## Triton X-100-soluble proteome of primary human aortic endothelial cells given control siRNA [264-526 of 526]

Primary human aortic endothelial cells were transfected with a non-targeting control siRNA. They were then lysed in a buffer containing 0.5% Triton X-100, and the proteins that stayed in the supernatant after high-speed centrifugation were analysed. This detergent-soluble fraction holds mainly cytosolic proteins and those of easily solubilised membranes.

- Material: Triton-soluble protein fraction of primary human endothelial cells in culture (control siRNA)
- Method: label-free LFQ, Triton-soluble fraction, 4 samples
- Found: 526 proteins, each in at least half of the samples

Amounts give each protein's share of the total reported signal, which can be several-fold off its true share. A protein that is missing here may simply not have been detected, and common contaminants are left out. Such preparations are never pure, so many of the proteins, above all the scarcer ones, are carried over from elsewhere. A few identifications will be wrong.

264. ARHGDIA | 0.068%, annotated in: cytoplasm
265. HK1 | 0.068%, annotated in: mitochondrion and cytoplasm
266. COPA | 0.067%, annotated in: cytoplasm and Golgi
267. ATP1A1/ATP1A3/ATP1A2 | 0.067%, found in 3 of 4, annotated in: cell membrane and basolateral cell membrane
268. CSTB | 0.067%, found in 2 of 4, annotated in: cytoplasm and nucleus
269. PEX6 | 0.067%, found in 3 of 4, annotated in: cytoplasm and cytosol
270. EIF3E | 0.066%, annotated in: cytoplasm and nucleus
271. HNRNPD | 0.065%, annotated in: nucleus and cytoplasm
272. ARCN1 | 0.065%, annotated in: cytoplasm and Golgi
273. FUBP1 | 0.064%, annotated in: nucleus
274. NPEPPS | 0.064%, annotated in: cytoplasm and cytosol
275. PSMB5 | 0.064%, found in 3 of 4, annotated in: cytoplasm and nucleus
276. CLTA | 0.064%, found in 3 of 4, annotated in: cytoplasmic vesicle membrane and membrane
277. GBE1 | 0.064%
278. CAV2 | 0.062%, found in 3 of 4, annotated in: nucleus and cytoplasm
279. CAD | 0.062%, annotated in: cytoplasm and nucleus
280. RPL3 | 0.062%, found in 2 of 4, annotated in: nucleus and nucleolus
281. CNN3 | 0.061%, found in 3 of 4
282. CD99 | 0.061%, annotated in: membrane
283. ASPH | 0.061%, annotated in: endoplasmic reticulum and sarcoplasmic reticulum membrane
284. OTUB1 | 0.061%, annotated in: cytoplasm
285. KHSRP | 0.061%, annotated in: nucleus and cytoplasm
286. PSMD13 | 0.06%
287. MAP4K4 | 0.06%
288. MIF | 0.058%, found in 2 of 4, annotated in: secreted and cytoplasm
289. PSMC1 | 0.058%, annotated in: cytoplasm and nucleus
290. RPS25 | 0.057%, found in 2 of 4, annotated in: cytoplasm
291. CALU | 0.057%, found in 3 of 4, annotated in: endoplasmic reticulum and Golgi
292. SRM | 0.057%, found in 3 of 4
293. RPL10 | 0.057%, found in 2 of 4
294. ATRIP | 0.056%, annotated in: nucleus
295. SEC31A | 0.056%, found in 3 of 4, annotated in: cytoplasm and cytoplasmic vesicle
296. CNDP2 | 0.056%, annotated in: cytoplasm
297. EPRS1 | 0.056%, found in 3 of 4, annotated in: cytoplasm and cytosol
298. ARF4 | 0.055%, found in 3 of 4, annotated in: Golgi and membrane
299. SRSF1 | 0.055%, annotated in: cytoplasm and nucleus
300. BLVRB | 0.054%, annotated in: cytoplasm
301. QARS1 | 0.053%, annotated in: cytoplasm and cytosol
302. HSPA4 | 0.053%, annotated in: cytoplasm
303. SF3B3 | 0.053%, annotated in: nucleus
304. DUT | 0.052%, annotated in: nucleus and mitochondrion
305. CAPN1 | 0.052%, found in 3 of 4, annotated in: cytoplasm and cell membrane
306. ARPC4 | 0.052%, annotated in: cytoplasm and cytoskeleton
307. EIF3A | 0.052%, found in 3 of 4, annotated in: cytoplasm
308. HNRNPF | 0.052%, annotated in: nucleus and nucleoplasm
309. CCT6A | 0.052%, found in 3 of 4, annotated in: cytoplasm
310. VPS35 | 0.051%, annotated in: cytoplasm and membrane
311. TUBB4A | 0.051%, found in 2 of 4, annotated in: cytoplasm and cytoskeleton
312. ATP6V1A | 0.051%, found in 3 of 4, annotated in: cytoplasm and cytosol
313. PYGB | 0.051%
314. HADHA | 0.05%, found in 3 of 4, annotated in: mitochondrion
315. ARL6IP5 | 0.05%, annotated in: endoplasmic reticulum and cell membrane
316. HNRNPM | 0.05%, found in 3 of 4, annotated in: nucleus and nucleolus
317. RPS21 | 0.05%, annotated in: cytoplasm and cytosol
318. ANXA4 | 0.05%, annotated in: zymogen granule membrane
319. PSMC4 | 0.05%, found in 3 of 4, annotated in: cytoplasm and nucleus
320. PPP3CA/PPP3CB | 0.049%, found in 2 of 4, annotated in: cytoplasm and cell membrane
321. CAV1/CAV3 | 0.049%, found in 3 of 4, annotated in: Golgi and cell membrane
322. HUWE1 | 0.049%, annotated in: cytoplasm and nucleus
323. PSMD2 | 0.048%
324. ZNF185 | 0.048%, found in 3 of 4, annotated in: cytoplasm and cytoskeleton
325. CSDE1 | 0.048%, annotated in: cytoplasm and stress granule
326. SNX3 | 0.048%, found in 3 of 4, annotated in: early endosome and cytoplasmic vesicle
327. HADHB | 0.048%, found in 3 of 4, annotated in: mitochondrion and endoplasmic reticulum
328. PSMD1 | 0.048%, found in 3 of 4
329. PSMC6 | 0.047%, annotated in: cytoplasm and nucleus
330. PPP2CA/PPP2CB | 0.047%, annotated in: cytoplasm and nucleus
331. PRCP | 0.047%, found in 3 of 4, annotated in: lysosome
332. CBR1/CBR3 | 0.046%, annotated in: cytoplasm
333. DPP3 | 0.046%, found in 3 of 4, annotated in: cytoplasm and cytosol
334. PDCD6 | 0.046%, annotated in: endoplasmic reticulum and cytoplasmic vesicle
335. ABCE1 | 0.046%, annotated in: cytoplasm and mitochondrion
336. EIF3C/EIF3CL | 0.046%, found in 3 of 4, annotated in: cytoplasm
337. CDK1 | 0.045%, found in 3 of 4, annotated in: nucleus and cytoplasm
338. SURF4 | 0.045%, annotated in: endoplasmic reticulum and Golgi
339. ANXA7 | 0.044%, found in 3 of 4
340. RPS19 | 0.044%, found in 2 of 4, annotated in: cytoplasm and nucleus
341. PGM2 | 0.043%, found in 3 of 4, annotated in: cytoplasm and cytosol
342. PHB2 | 0.043%, annotated in: mitochondrion and cytoplasm
343. CTNNA1 | 0.043%, found in 3 of 4, annotated in: cytoplasm and cytoskeleton
344. IMPDH2 | 0.043%, found in 3 of 4, annotated in: cytoplasm and nucleus
345. EIF2S3/EIF2S3B | 0.043%, annotated in: cytoplasm and cytosol
346. HNRNPA1/HNRNPA1L3/HNRNPA1L2 | 0.043%, found in 2 of 4, annotated in: nucleus and cytoplasm
347. RANGAP1 | 0.043%, annotated in: cytoplasm and nucleus
348. TRIM28 | 0.042%, annotated in: nucleus
349. AHCY | 0.042%, annotated in: cytoplasm and melanosome
350. IDH2 | 0.042%, annotated in: mitochondrion
351. GFPT1/GFPT2 | 0.042%, found in 3 of 4
352. IPO9 | 0.042%, annotated in: cytoplasm and nucleus
353. RPS13 | 0.042%, found in 2 of 4, annotated in: cytoplasm and nucleus
354. UBE2K | 0.042%, annotated in: cytoplasm
355. DAD1 | 0.042%, found in 3 of 4, annotated in: endoplasmic reticulum
356. PSMC3 | 0.041%, found in 3 of 4, annotated in: cytoplasm and nucleus
357. EIF4A3 | 0.041%, found in 3 of 4, annotated in: nucleus and cytoplasm
358. UGDH | 0.041%, found in 3 of 4
359. PSMC2 | 0.041%, annotated in: cytoplasm
360. GNS | 0.041%, found in 3 of 4, annotated in: lysosome
361. PSMD10 | 0.041%, found in 2 of 4, annotated in: cytoplasm and nucleus
362. NAGK | 0.04%
363. P3H1 | 0.04%, found in 3 of 4, annotated in: endoplasmic reticulum and secreted
364. ERP44 | 0.039%, found in 3 of 4, annotated in: endoplasmic reticulum
365. TMPO | 0.039%, annotated in: nucleus and cytoplasm
366. ETF1 | 0.039%, annotated in: cytoplasm
367. SEC61A1 | 0.039%, annotated in: endoplasmic reticulum
368. CAND1 | 0.038%, annotated in: cytoplasm and nucleus
369. EFTUD2 | 0.038%, found in 3 of 4, annotated in: nucleus
370. EHD1 | 0.038%, found in 3 of 4, annotated in: recycling endosome membrane and early endosome membrane
371. PSMD6 | 0.038%
372. EHD4 | 0.037%, found in 3 of 4, annotated in: early endosome membrane and recycling endosome membrane
373. KIF5B | 0.036%, found in 2 of 4, annotated in: cytoplasm and cytoskeleton
374. VAT1 | 0.036%, found in 3 of 4, annotated in: cytoplasm and mitochondrion
375. WARS1 | 0.036%, found in 3 of 4, annotated in: cytoplasm
376. TAGLN | 0.036%, found in 2 of 4, annotated in: cytoplasm
377. HSD17B10 | 0.036%, annotated in: mitochondrion
378. PVR | 0.035%, found in 3 of 4, annotated in: cell membrane and secreted
379. GPX1 | 0.035%, found in 2 of 4, annotated in: cytoplasm and mitochondrion
380. ADSS2 | 0.035%, annotated in: cytoplasm and mitochondrion
381. ALYREF | 0.035%, found in 3 of 4, annotated in: nucleus and cytoplasm
382. GET3 | 0.034%, annotated in: cytoplasm and endoplasmic reticulum
383. PSMD12 | 0.034%, found in 3 of 4
384. NOS3 | 0.034%, found in 3 of 4, annotated in: cell membrane and membrane
385. IPO7 | 0.033%, found in 3 of 4, annotated in: cytoplasm and nucleus
386. PPP1R12A | 0.032%, annotated in: cytoplasm and cytoskeleton
387. EIF3F | 0.032%, found in 2 of 4, annotated in: cytoplasm
388. DCTN2 | 0.032%, found in 3 of 4, annotated in: cytoplasm and cytoskeleton
389. SEPTIN7 | 0.032%, found in 2 of 4, annotated in: cytoplasm and chromosome
390. NAPA | 0.031%, found in 3 of 4, annotated in: cell membrane
391. COPS3 | 0.031%, found in 2 of 4, annotated in: cytoplasm and nucleus
392. RBMXL1/RBMX | 0.03%, found in 2 of 4, annotated in: nucleus
393. VWF | 0.03%, found in 3 of 4, annotated in: secreted and extracellular space
394. ARHGAP1 | 0.03%, found in 3 of 4, annotated in: cytoplasm
395. ITGAV | 0.03%, found in 3 of 4, annotated in: cell membrane and cell junction
396. USP5 | 0.03%, annotated in: cytoplasm and stress granule
397. API5 | 0.03%, found in 3 of 4, annotated in: nucleus and cytoplasm
398. GNG12 | 0.029%, found in 2 of 4, annotated in: cell membrane
399. PRKAR2A | 0.029%, found in 3 of 4, annotated in: cytoplasm and cell membrane
400. CTNND1 | 0.029%, found in 3 of 4, annotated in: cell junction and adherens junction
401. SERPINB9 | 0.029%, found in 3 of 4, annotated in: cytoplasm
402. NCEH1 | 0.029%, found in 3 of 4, annotated in: cell membrane and microsome
403. UGGT1 | 0.029%, found in 2 of 4, annotated in: endoplasmic reticulum
404. DNM1L | 0.029%, annotated in: cytoplasm and cytosol
405. EIF4B | 0.029%
406. DSTN | 0.028%, found in 2 of 4
407. GOLIM4 | 0.028%, annotated in: Golgi and endosome membrane
408. FKBP10 | 0.027%, annotated in: endoplasmic reticulum
409. COPS4 | 0.027%, annotated in: cytoplasm and nucleus
410. CAVIN1 | 0.027%, found in 2 of 4, annotated in: membrane and caveola
411. PFKL | 0.027%, found in 2 of 4, annotated in: cytoplasm
412. PDCD6IP | 0.027%, found in 2 of 4, annotated in: cytoplasm and cytosol
413. PSME3 | 0.026%, found in 3 of 4, annotated in: nucleus and cytoplasm
414. LAMB1 | 0.026%, found in 3 of 4, annotated in: secreted and extracellular space
415. MTAP | 0.026%, annotated in: cytoplasm and nucleus
416. PGM3 | 0.026%, found in 3 of 4
417. SF3B1 | 0.026%, found in 3 of 4, annotated in: nucleus
418. DDX6 | 0.026%, annotated in: cytoplasm and p-body
419. SAFB/SAFB2 | 0.025%, annotated in: nucleus
420. HDLBP | 0.025%, found in 2 of 4, annotated in: cytoplasm and nucleus
421. CCT5 | 0.025%, found in 2 of 4, annotated in: cytoplasm and cytoskeleton
422. SRSF4/SRSF6 | 0.025%, found in 2 of 4, annotated in: nucleus
423. MYH10 | 0.024%, found in 2 of 4, annotated in: cell projection and lamellipodium
424. RPS11 | 0.024%, found in 2 of 4, annotated in: cytoplasm and nucleus
425. MACF1 | 0.024%, found in 3 of 4, annotated in: cytoplasm and cytoskeleton
426. CAPZA1 | 0.024%, found in 2 of 4, annotated in: cytoplasm and cytoskeleton
427. ACTR1A | 0.024%, found in 2 of 4, annotated in: cytoplasm and cytoskeleton
428. EIF3G | 0.024%, found in 2 of 4
429. UCHL1 | 0.024%, found in 2 of 4, annotated in: cytoplasm and endoplasmic reticulum
430. MCM3 | 0.024%, found in 3 of 4, annotated in: nucleus and chromosome
431. PSMA4 | 0.024%, found in 2 of 4, annotated in: cytoplasm and nucleus
432. IGF2BP3 | 0.024%, found in 3 of 4, annotated in: nucleus and cytoplasm
433. IARS1 | 0.023%, found in 3 of 4, annotated in: cytoplasm and cytosol
434. KARS1 | 0.023%, found in 3 of 4, annotated in: cytoplasm and cytosol
435. RPS8 | 0.023%, found in 2 of 4, annotated in: cytoplasm and membrane
436. RPS7 | 0.023%, found in 2 of 4, annotated in: cytoplasm and cytoskeleton
437. EIF3L | 0.022%, found in 3 of 4, annotated in: cytoplasm
438. EZR | 0.022%, found in 2 of 4, annotated in: apical cell membrane and cell projection
439. LAMP2 | 0.022%, found in 3 of 4, annotated in: lysosome and endosome membrane
440. ANXA11 | 0.021%, found in 2 of 4, annotated in: cytoplasm and melanosome
441. GART | 0.021%, found in 3 of 4
442. CPSF6 | 0.02%, found in 3 of 4, annotated in: nucleus and nucleoplasm
443. LASP1 | 0.02%, found in 2 of 4, annotated in: cytoplasm and cell cortex
444. PRDX4 | 0.02%, found in 2 of 4, annotated in: cytoplasm and endoplasmic reticulum
445. PSMC5 | 0.02%, found in 2 of 4, annotated in: cytoplasm and nucleus
446. PSMA3 | 0.02%, found in 2 of 4, annotated in: cytoplasm and nucleus
447. G3BP1 | 0.019%, found in 2 of 4, annotated in: cytoplasm and cytosol
448. TPD52L2 | 0.019%, found in 2 of 4
449. SLC25A3 | 0.019%, found in 2 of 4, annotated in: mitochondrion
450. FBLN1 | 0.019%, found in 2 of 4, annotated in: secreted and extracellular space
451. MDH1 | 0.019%, found in 2 of 4, annotated in: cytoplasm and cytosol
452. IDH3A | 0.019%, found in 3 of 4, annotated in: mitochondrion
453. HARS1/HARS2 | 0.018%, found in 2 of 4, annotated in: cytoplasm
454. NUCB1 | 0.018%, found in 2 of 4, annotated in: Golgi and cytoplasm
455. CAPZB | 0.017%, found in 2 of 4, annotated in: cytoplasm and cytoskeleton
456. ECE1 | 0.017%, found in 2 of 4, annotated in: cell membrane
457. ISG15 | 0.017%, found in 2 of 4, annotated in: cytoplasm and secreted
458. PFN1 | 0.017%, found in 2 of 4, annotated in: cytoplasm and cytoskeleton
459. PAPSS2 | 0.017%, found in 2 of 4
460. SEPTIN11 | 0.017%, found in 2 of 4, annotated in: cytoplasm and cytoskeleton
461. AIFM1 | 0.016%, annotated in: mitochondrion and cytoplasm
462. RTRAF | 0.016%, found in 2 of 4, annotated in: nucleus and cytoplasm
463. MATR3 | 0.016%, found in 2 of 4, annotated in: nucleus
464. TGFB1I1 | 0.016%, found in 2 of 4, annotated in: cell junction and focal adhesion
465. RPS15 | 0.016%, found in 3 of 4, annotated in: cytoplasm
466. SRSF3 | 0.016%, found in 2 of 4, annotated in: nucleus and cytoplasm
467. XRCC5 | 0.016%, found in 2 of 4, annotated in: nucleus and nucleolus
468. RPL27A | 0.016%, found in 2 of 4, annotated in: cytoplasm
469. DUSP23 | 0.016%, found in 2 of 4, annotated in: cytoplasm and cytosol
470. RAD23B | 0.016%, found in 2 of 4, annotated in: nucleus and cytoplasm
471. SEC24C | 0.016%, found in 3 of 4, annotated in: cytoplasmic vesicle and copii-coated vesicle membrane
472. RPL36 | 0.016%, found in 2 of 4, annotated in: cytoplasm and cytosol
473. MARS1 | 0.016%, found in 2 of 4, annotated in: cytoplasm and cytosol
474. AARS1 | 0.016%, found in 2 of 4, annotated in: cytoplasm and nucleus
475. CD44 | 0.015%, found in 2 of 4, annotated in: cell membrane and cell projection
476. RPS12 | 0.015%, found in 2 of 4, annotated in: cytoplasm and nucleus
477. RAB10 | 0.015%, found in 2 of 4, annotated in: cytoplasmic vesicle membrane and Golgi
478. IGF2BP2 | 0.015%, found in 2 of 4, annotated in: nucleus and cytoplasm
479. PRPF8 | 0.015%, found in 2 of 4, annotated in: nucleus
480. SSR4 | 0.015%, found in 2 of 4, annotated in: endoplasmic reticulum
481. PCMT1 | 0.015%, found in 2 of 4, annotated in: cytoplasm and cytosol
482. USO1 | 0.014%, found in 2 of 4, annotated in: cytoplasm and cytosol
483. IPO5 | 0.014%, found in 2 of 4, annotated in: cytoplasm and nucleus
484. PSMA7 | 0.014%, found in 2 of 4, annotated in: cytoplasm and nucleus
485. AP1B1 | 0.014%, found in 2 of 4, annotated in: Golgi and cytoplasmic vesicle
486. OAT | 0.014%, found in 2 of 4, annotated in: mitochondrion
487. FEN1 | 0.013%, found in 2 of 4, annotated in: nucleus and nucleolus
488. CASP3 | 0.013%, found in 2 of 4, annotated in: cytoplasm
489. GLG1 | 0.013%, found in 2 of 4, annotated in: Golgi and cytoplasm
490. ALDH18A1 | 0.013%, found in 2 of 4, annotated in: mitochondrion
491. RUVBL2 | 0.013%, found in 2 of 4, annotated in: nucleus and nucleoplasm
492. HCLS1 | 0.012%, found in 2 of 4, annotated in: membrane and cytoplasm
493. LGALS3 | 0.012%, found in 2 of 4, annotated in: cytoplasm and nucleus
494. DDX1 | 0.012%, found in 2 of 4, annotated in: nucleus and cytoplasm
495. MCM7 | 0.011%, found in 2 of 4, annotated in: nucleus and chromosome
496. HLA-A | 0.011%, found in 2 of 4, annotated in: cell membrane and endoplasmic reticulum
497. TUBA1C/TUBA8 | 0.011%, found in 2 of 4, annotated in: cytoplasm and cytoskeleton
498. AHNAK2 | 0.011%, found in 2 of 4, annotated in: nucleus
499. STAT1 | 0.011%, found in 2 of 4, annotated in: cytoplasm and nucleus
500. BCAT1 | 0.011%, found in 2 of 4, annotated in: cytoplasm
501. PARVA | 0.011%, found in 2 of 4, annotated in: cell junction and focal adhesion
502. LRRFIP1 | 0.011%, found in 2 of 4, annotated in: nucleus and cytoplasm
503. HNRNPH3 | 0.011%, found in 2 of 4, annotated in: nucleus
504. PGRMC2 | 0.01%, found in 2 of 4, annotated in: membrane and nucleus
505. EIF3M | 0.01%, found in 2 of 4, annotated in: cytoplasm
506. UBXN1 | 0.01%, found in 3 of 4, annotated in: cytoplasm
507. NIBAN2 | 0.0097%, found in 2 of 4, annotated in: cytoplasm and cytosol
508. M6PR | 0.0097%, found in 2 of 4, annotated in: lysosome
509. PRDX5 | 0.0096%, found in 2 of 4, annotated in: mitochondrion and cytoplasm
510. ARPC2 | 0.0094%, found in 2 of 4, annotated in: cytoplasm and cytoskeleton
511. SARS1 | 0.0092%, found in 2 of 4, annotated in: cytoplasm and nucleus
512. NUMA1 | 0.0091%, found in 2 of 4, annotated in: nucleus and nucleoplasm
513. LRRC47 | 0.0085%, found in 2 of 4
514. LARS1 | 0.0083%, found in 2 of 4, annotated in: cytoplasm
515. SNRPN/SNRPB | 0.0082%, found in 2 of 4, annotated in: nucleus
516. PRKAR1A | 0.008%, found in 2 of 4, annotated in: cell membrane
517. FARSA | 0.008%, found in 2 of 4, annotated in: cytoplasm
518. ATIC | 0.0077%, found in 2 of 4, annotated in: cytoplasm and cytosol
519. DDX42 | 0.0076%, found in 2 of 4, annotated in: cytoplasm and nucleus
520. CCDC50 | 0.0075%, found in 2 of 4, annotated in: cytoplasm
521. CHD4 | 0.0074%, found in 2 of 4, annotated in: nucleus and cytoplasm
522. PPM1G | 0.0073%, found in 2 of 4, annotated in: cytoplasm and membrane
523. AKAP8 | 0.0072%, found in 2 of 4, annotated in: nucleus and nucleolus
524. HNRNPUL2 | 0.0072%, found in 2 of 4, annotated in: nucleus
525. PSMB3 | 0.0063%, found in 2 of 4, annotated in: cytoplasm and nucleus
526. HPCAL1/HPCA/NCALD | 0.0062%, found in 2 of 4, annotated in: membrane